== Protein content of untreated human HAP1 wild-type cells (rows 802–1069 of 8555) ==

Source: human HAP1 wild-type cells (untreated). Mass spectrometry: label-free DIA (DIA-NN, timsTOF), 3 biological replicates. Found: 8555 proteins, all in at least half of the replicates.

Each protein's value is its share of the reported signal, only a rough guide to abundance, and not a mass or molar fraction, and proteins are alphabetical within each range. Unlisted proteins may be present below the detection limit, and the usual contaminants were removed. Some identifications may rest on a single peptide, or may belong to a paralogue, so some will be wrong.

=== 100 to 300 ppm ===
3-ketoacyl-CoA thiolase, mitochondrial (ACAA2) [P42765]; Acetyl-CoA carboxylase 1 (ACACA) [Q13085]; Acetyl-CoA acetyltransferase, cytosolic (ACAT2) [Q9BWD1]; Cytoplasmic aconitate hydratase (ACO1) [P21399]; Actin-like protein 6A (ACTL6A) [O96019]; Alpha-actinin-1 (ACTN1) [P12814]; Alpha-centractin (ACTR1A) [P61163]; Double-stranded RNA-specific adenosine deaminase (ADAR) [P55265]; Adenylosuccinate synthetase isozyme 2 (ADSS2) [P30520]; Glycogen debranching enzyme (AGL) [P35573]; Aminoacyl tRNA synthase complex-interacting multifunctional protein 2 (AIMP2) [Q13155]; Alpha-aminoadipic semialdehyde dehydrogenase (ALDH7A1) [P49419].
4-trimethylaminobutyraldehyde dehydrogenase (ALDH9A1) [P49189]; Acidic leucine-rich nuclear phosphoprotein 32 family member E (ANP32E) [Q9BTT0]; AP-2 complex subunit alpha-1 (AP2A1) [O95782]; AP-2 complex subunit mu (AP2M1) [Q96CW1]; AP-3 complex subunit beta-1 (AP3B1) [O00203]; Acylamino-acid-releasing enzyme (APEH) [P13798]; PRA1 family protein 3 (ARL6IP5) [O75915]; Actin-related protein 2/3 complex subunit 1A (ARPC1A) [Q92747]; Actin-related protein 2/3 complex subunit 2 (ARPC2) [O15144]; Actin-related protein 2/3 complex subunit 3 (ARPC3) [O15145]; Sodium/potassium-transporting ATPase subunit beta-3 (ATP1B3) [P54709]; ATP synthase F(0) complex subunit k, mitochondrial (ATP5MK) [Q96IX5].
V-type proton ATPase catalytic subunit A (ATP6V1A) [P38606]; Flavin reductase (NADPH) (BLVRB) [P30043]; Ribosome biogenesis protein BOP1 (BOP1) [Q14137]; Calpain-1 catalytic subunit (CAPN1) [P07384]; Cysteine--tRNA ligase, cytoplasmic (CARS1) [P49589]; Carbonyl reductase [NADPH] 1 (CBR1) [P16152]; Cystathionine beta-synthase (CBS) [P35520]; Cell cycle and apoptosis regulator protein 2 (CCAR2) [Q8N163]; Centriolar coiled-coil protein of 110 kDa (CCP110) [O43303]; CCAAT/enhancer-binding protein zeta (CEBPZ) [Q03701]; Calcium homeostasis endoplasmic reticulum protein (CHERP) [Q8IWX8]; Cytoskeleton-associated protein 5 (CKAP5) [Q14008].
Coatomer subunit alpha (COPA) [P53621]; Coatomer subunit gamma-1 (COPG1) [Q9Y678]; COP9 signalosome complex subunit 4 (COPS4) [Q9BT78]; Coatomer subunit zeta-1 (COPZ1) [P61923]; Coronin-1C (CORO1C) [Q9ULV4]; Cytochrome c oxidase subunit 5B, mitochondrial (COX5B) [P10606]; Cytochrome c oxidase subunit 6B1 (COX6B1) [P14854]; Probable serine carboxypeptidase CPVL (CPVL) [Q9H3G5]; Casein kinase II subunit alpha (CSNK2A1) [P68400]; C-terminal-binding protein 1 (CTBP1) [Q13363]; Beta-catenin-like protein 1 (CTNNBL1) [Q8WYA6]; CTP synthase 1 (CTPS1) [P17812].
CTP synthase 2 (CTPS2) [Q9NRF8]; Cathepsin B (CTSB) [P07858]; Lanosterol 14-alpha demethylase (CYP51A1) [Q16850]; Probable ATP-dependent RNA helicase DDX23 (DDX23) [Q9BUQ8]; Probable ATP-dependent RNA helicase DDX27 (DDX27) [Q96GQ7]; ATP-dependent RNA helicase DDX42 (DDX42) [Q86XP3]; Probable ATP-dependent RNA helicase DDX46 (DDX46) [Q7L014]; DnaJ homolog subfamily B member 1 (DNAJB1) [P25685]; DnaJ homolog subfamily C member 7 (DNAJC7) [Q99615]; DnaJ homolog subfamily C member 8 (DNAJC8) [O75937]; Dynamin-2 (DNM2) [P50570]; DNA (cytosine-5)-methyltransferase 1 (DNMT1) [P26358].
Dihydropyrimidinase-related protein 5 (DPYSL5) [Q9BPU6]; Developmentally-regulated GTP-binding protein 2 (DRG2) [P55039]; Destrin (DSTN) [P60981]; Dynein light chain 1, cytoplasmic (DYNLL1) [P63167]; Dynein light chain roadblock-type 1 (DYNLRB1) [Q9NP97]; Enoyl-CoA hydratase, mitochondrial (ECHS1) [P30084]; Eukaryotic translation elongation factor 1 epsilon-1 (EEF1E1) [O43324]; Eukaryotic translation initiation factor 2A (EIF2A) [Q9BY44]; Translation initiation factor eIF2B subunit gamma (EIF2B3) [Q9NR50]; Eukaryotic translation initiation factor 3 subunit J (EIF3J) [O75822]; Eukaryotic translation initiation factor 3 subunit K (EIF3K) [Q9UBQ5]; Eukaryotic translation initiation factor 4E-binding protein 1 (EIF4EBP1) [Q13541].
Eukaryotic translation initiation factor 4 gamma 2 (EIF4G2) [P78344]; Eukaryotic translation initiation factor 6 (EIF6) [P56537]; Ribosomal RNA small subunit methyltransferase NEP1 (EMG1) [Q92979]; Gamma-enolase (ENO2) [P09104]; Acyl-CoA 6-desaturase (FADS2) [O95864]; Peptidyl-prolyl cis-trans isomerase FKBP1A (FKBP1A) [P62942]; Ras GTPase-activating protein-binding protein 2 (G3BP2) [Q9UN86]; Guanidinoacetate N-methyltransferase (GAMT) [Q14353]; Gem-associated protein 5 (GEMIN5) [Q8TEQ6]; ATPase GET3 (GET3) [O43681]; Glyoxalase domain-containing protein 4 (GLOD4) [Q9HC38]; Guanine nucleotide-binding protein-like 3 (GNL3) [Q9BVP2].
Glypican-4 (GPC4) [O75487]; G-rich sequence factor 1 (GRSF1) [Q12849]; Glutamate-rich WD repeat-containing protein 1 (GRWD1) [Q9BQ67]; Eukaryotic peptide chain release factor GTP-binding subunit ERF3A (GSPT1) [P15170]; Glutathione reductase, mitochondrial (GSR) [P00390]; Histone H1.3 (H1-3) [P16402]; Trifunctional enzyme subunit alpha, mitochondrial (HADHA) [P40939]; Histidine--tRNA ligase, cytoplasmic (HARS1) [P12081]; Hyaluronan synthase 1 (HAS1) [Q92839]; Host cell factor 1 (HCFC1) [P51610]; Adenosine 5'-monophosphoramidase HINT1 (HINT1) [P49773]; Hexokinase-1 (HK1) [P19367].
Hexokinase-2 (HK2) [P52789]; HLA class I histocompatibility antigen, B alpha chain (HLA-B) [P01889]; Heterogeneous nuclear ribonucleoprotein U-like protein 1 (HNRNPUL1) [Q9BUJ2]; Heterochromatin protein 1-binding protein 3 (HP1BP3) [Q5SSJ5]; 3-hydroxyacyl-CoA dehydrogenase type-2 (HSD17B10) [Q99714]; Heat shock 70 kDa protein 4L (HSPA4L) [O95757]; E3 ubiquitin-protein ligase HUWE1 (HUWE1) [Q7Z6Z7]; Hypoxia up-regulated protein 1 (HYOU1) [Q9Y4L1]; MICOS complex subunit MIC60 (IMMT) [Q16891]; Importin-4 (IPO4) [Q8TEX9]; Ras GTPase-activating-like protein IQGAP1 (IQGAP1) [P46940]; Integrin beta-6 (ITGB6) [P18564].
Kinesin-1 heavy chain (KIF5B) [P33176]; Importin subunit alpha-3 (KPNA4) [O00629]; Lysosome-associated membrane glycoprotein 1 (LAMP1) [P11279]; Vesicular integral-membrane protein VIP36 (LMAN2) [Q12907]; Lon protease homolog, mitochondrial (LONP1) [P36776]; Leucine-rich repeat-containing protein 40 (LRRC40) [Q9H9A6]; Putative RNA-binding protein Luc7-like 1 (LUC7L) [Q9NQ29]; Melanoma-associated antigen D2 (MAGED2) [Q9UNF1]; Mitogen-activated protein kinase 1 (MAPK1) [P28482]; Microtubule-associated protein RP/EB family member 1 (MAPRE1) [Q15691]; Malignant T-cell-amplified sequence 1 (MCTS1) [Q9ULC4]; NAD-dependent malic enzyme, mitochondrial (ME2) [P23368].
GATOR2 complex protein MIOS (MIOS) [Q9NXC5]; Proliferation marker protein Ki-67 (MKI67) [P46013]; MOB kinase activator 1B (MOB1B/MOB1A) [Q7L9L4]; Mannosyl-oligosaccharide glucosidase (MOGS) [Q13724]; DNA mismatch repair protein Msh6 (MSH6) [P52701]; Metastasis-associated protein MTA1 (MTA1) [Q13330]; Monofunctional C1-tetrahydrofolate synthase, mitochondrial (MTHFD1L) [Q6UB35]; Exosome RNA helicase MTR4 (MTREX) [P42285]; Myelin expression factor 2 (MYEF2) [Q9P2K5]; Alpha-soluble NSF attachment protein (NAPA) [P54920]; Condensin complex subunit 2 (NCAPH) [Q15003]; NADH dehydrogenase [ubiquinone] 1 alpha subcomplex subunit 13 (NDUFA13) [Q9P0J0].
NADH dehydrogenase [ubiquinone] 1 alpha subcomplex assembly factor 2 (NDUFAF2) [Q8N183]; NADH-ubiquinone oxidoreductase 75 kDa subunit, mitochondrial (NDUFS1) [P28331]; NFU1 iron-sulfur cluster scaffold homolog, mitochondrial (NFU1) [Q9UMS0]; H/ACA ribonucleoprotein complex subunit 2 (NHP2) [Q9NX24]; Nucleolar protein 56 (NOP56) [O00567]; GTPase NRas (NRAS) [P01111]; Nardilysin (NRDC) [O43847]; ADP-sugar pyrophosphatase (NUDT5) [Q9UKK9]; Nuclear mitotic apparatus protein 1 (NUMA1) [Q14980]; Nuclear pore complex protein Nup107 (NUP107) [P57740]; Nuclear pore complex protein Nup155 (NUP155) [O75694]; Nuclear pore membrane glycoprotein 210 (NUP210) [Q8TEM1].
Nucleoporin p54 (NUP54) [Q7Z3B4]; Nucleoredoxin (NXN) [Q6DKJ4]; 2-oxoglutarate dehydrogenase complex component E1 (OGDH) [Q02218]; Serine/threonine-protein kinase OSR1 (OXSR1) [O95747]; Polyadenylate-binding protein-interacting protein 1 (PAIP1) [Q9H074]; Serine/threonine-protein kinase PAK 2 (PAK2) [Q13177]; PEST proteolytic signal-containing nuclear protein (PCNP) [Q8WW12]; Programmed cell death 6-interacting protein (PDCD6IP) [Q8WUM4]; Prefoldin subunit 6 (PFDN6) [O15212]; ATP-dependent 6-phosphofructokinase, muscle type (PFKM) [P08237]; Serine/threonine-protein phosphatase PGAM5, mitochondrial (PGAM5) [Q96HS1]; Phosphopentomutase (PGM2) [Q96G03].
PHD finger-like domain-containing protein 5A (PHF5A) [Q7RTV0]; Serine/threonine-protein kinase PLK1 (PLK1) [P53350]; Mitochondrial-processing peptidase subunit beta (PMPCB) [O75439]; Pinin (PNN) [Q9H307]; Purine nucleoside phosphorylase (PNP) [P00491]; Polyribonucleotide nucleotidyltransferase 1, mitochondrial (PNPT1) [Q8TCS8]; Polymerase delta-interacting protein 2 (POLDIP2) [Q9Y2S7]; NADPH--cytochrome P450 reductase (POR) [P16435]; Amidophosphoribosyltransferase (PPAT) [Q06203]; Peptidyl-prolyl cis-trans isomerase D (PPID) [Q08752]; Protein phosphatase methylesterase 1 (PPME1) [Q9Y570]; Serine/threonine-protein phosphatase 2A 55 kDa regulatory subunit B alpha isoform (PPP2R2A) [P63151].
U4/U6 small nuclear ribonucleoprotein Prp4 (PRPF4) [O43172]; Pre-mRNA-processing factor 40 homolog A (PRPF40A) [O75400]; Proteasome subunit beta type-2 (PSMB2) [P49721]; 26S proteasome regulatory subunit 10B (PSMC6) [P62333]; 26S proteasome non-ATPase regulatory subunit 11 (PSMD11) [O00231]; 26S proteasome non-ATPase regulatory subunit 13 (PSMD13) [Q9UNM6]; 26S proteasome non-ATPase regulatory subunit 14 (PSMD14) [O00487]; 26S proteasome non-ATPase regulatory subunit 3 (PSMD3) [O43242]; 26S proteasome non-ATPase regulatory subunit 7 (PSMD7) [P51665]; Proteasome activator complex subunit 3 (PSME3) [P61289]; Paraspeckle component 1 (PSPC1) [Q8WXF1]; Phosphoserine phosphatase (PSPH) [P78330].
Pyrroline-5-carboxylate reductase 1, mitochondrial (PYCR1) [P32322]; Ras-related protein Rab-18 (RAB18) [Q9NP72]; Ras-related protein Rab-2A (RAB2A) [P61019]; Ras-related protein Rab-35 (RAB35) [Q15286]; Ras-related protein Rab-6A (RAB6A) [P20340]; Helicase ARIP4 (RAD54L2) [Q9Y4B4]; Ras-related protein Ral-A (RALA) [P11233]; RNA-binding protein Raly (RALY) [Q9UKM9]; RNA-binding protein 12 (RBM12) [Q9NTZ6]; E3 ubiquitin-protein ligase RBX1 (RBX1) [P62877]; Replication factor C subunit 4 (RFC4) [P35249]; Replication factor C subunit 5 (RFC5) [P40937].
Telomere-associated protein RIF1 (RIF1) [Q5UIP0]; Ribonuclease inhibitor (RNH1) [P13489]; RNA-binding protein RO60 (RO60) [P10155]; Replication protein A 70 kDa DNA-binding subunit (RPA1) [P27694]; Ribosomal protein eL22-like (RPL22L1) [Q6P5R6]; Large ribosomal subunit protein P1 (RPLP1) [P05386]; Dolichyl-diphosphooligosaccharide--protein glycosyltransferase subunit 2 (RPN2) [P04844]; RRP12-like protein (RRP12) [Q5JTH9]; Reticulon-3 (RTN3) [O95197]; Reticulon-4 (RTN4) [Q9NQC3]; SUMO-activating enzyme subunit 1 (SAE1) [Q9UBE0]; Small COPII coat GTPase SAR1A (SAR1A) [Q9NR31].
Spliceosome associated factor 3, U4/U6 recycling protein (SART3) [Q15020]; Stearoyl-CoA desaturase (SCD) [O00767]; Protein transport protein Sec24C (SEC24C) [P53992]; Protein transport protein Sec31A (SEC31A) [O94979]; Septin-7 (SEPTIN7) [Q16181]; Septin-9 (SEPTIN9) [Q9UHD8]; Serpin B6 (SERPINB6) [P35237]; Splicing factor 3A subunit 1 (SF3A1) [Q15459]; Splicing factor 3A subunit 2 (SF3A2) [Q15428]; Splicing factor 3B subunit 5 (SF3B5) [Q9BWJ5]; Splicing factor 3B subunit 6 (SF3B6) [Q9Y3B4]; Adapter SH3BGRL (SH3BGRL) [O75368].
Tricarboxylate transport protein, mitochondrial (SLC25A1) [P53007]; Mitochondrial 2-oxoglutarate/malate carrier protein (SLC25A11) [Q02978]; Large neutral amino acids transporter small subunit 1 (SLC7A5) [Q01650]; Mothers against decapentaplegic homolog 2 (SMAD2) [Q15796]; SWI/SNF-related matrix-associated actin-dependent regulator of chromatin subfamily A member 4 (SMARCA4) [P51532]; Structural maintenance of chromosomes protein 1A (SMC1A) [Q14683]; Structural maintenance of chromosomes protein 2 (SMC2) [O95347]; Spermine synthase (SMS) [P52788]; WD40 repeat-containing protein SMU1 (SMU1) [Q2TAY7]; NHP2-like protein 1 (SNU13) [P55769]; Sorting nexin-2 (SNX2) [O60749]; Signal peptidase complex subunit 2 (SPCS2) [Q15005].
Signal peptidase complex subunit 3 (SPCS3) [P61009]; Serrate RNA effector molecule homolog (SRRT) [Q9BXP5]; Double-stranded RNA-binding protein Staufen homolog 1 (STAU1) [O95793]; Dolichyl-diphosphooligosaccharide--protein glycosyltransferase subunit STT3B (STT3B) [Q8TCJ2]; Succinate--CoA ligase [ADP/GDP-forming] subunit alpha, mitochondrial (SUCLG1) [P53597]; TAR DNA-binding protein 43 (TARDBP) [Q13148]; Tubulin-specific chaperone D (TBCD) [Q9BTW9]; Telomere length regulation protein TEL2 homolog (TELO2) [Q9Y4R8]; Transcription factor A, mitochondrial (TFAM) [Q00059]; Mitochondrial import inner membrane translocase subunit Tim23 (TIMM23) [O14925]; Transmembrane 9 superfamily member 3 (TM9SF3) [Q9HD45]; Transmembrane emp24 domain-containing protein 10 (TMED10) [P49755].
Transmembrane emp24 domain-containing protein 9 (TMED9) [Q9BVK6]; Trinucleotide repeat-containing gene 18 protein (TNRC18) [O15417]; Mitochondrial import receptor subunit TOM22 homolog (TOMM22) [Q9NS69]; Mitochondrial import receptor subunit TOM34 (TOMM34) [Q15785]; DNA topoisomerase 2-beta (TOP2B) [Q02880]; Nucleoprotein TPR (TPR) [P12270]; Transformer-2 protein homolog alpha (TRA2A) [Q13595]; Pachytene checkpoint protein 2 homolog (TRIP13) [Q15645]; Pre-rRNA-processing protein TSR1 homolog (TSR1) [Q2NL82]; Ubiquitin-conjugating enzyme E2 variant 1 (UBE2V1) [Q13404]; UDP-glucose 6-dehydrogenase (UGDH) [O60701]; UTP--glucose-1-phosphate uridylyltransferase (UGP2) [Q16851].
E3 ubiquitin-protein ligase UHRF1 (UHRF1) [Q96T88]; Regulator of nonsense transcripts 1 (UPF1) [Q92900]; Cytochrome b-c1 complex subunit 2, mitochondrial (UQCRC2) [P22695]; Cytochrome b-c1 complex subunit Rieske, mitochondrial (UQCRFS1) [P47985]; Uroporphyrinogen decarboxylase (UROD) [P06132]; Prefoldin subunit 3 (VBP1) [P61758]; Vinculin (VCL) [P18206]; WD repeat-containing protein 1 (WDR1) [O75083]; Ribosome biogenesis protein WDR12 (WDR12) [Q9GZL7]; WD repeat-containing protein 18 (WDR18) [Q9BV38]; Y-box-binding protein 3 (YBX3) [P16989]; 14-3-3 protein eta (YWHAH) [Q04917].
Zinc finger and BTB domain-containing protein 43 (ZBTB43) [O43298]; DBIRD complex subunit ZNF326 (ZNF326) [Q5BKZ1]; Zinc finger Ran-binding domain-containing protein 2 (ZRANB2) [O95218]; Zyxin (ZYX) [Q15942].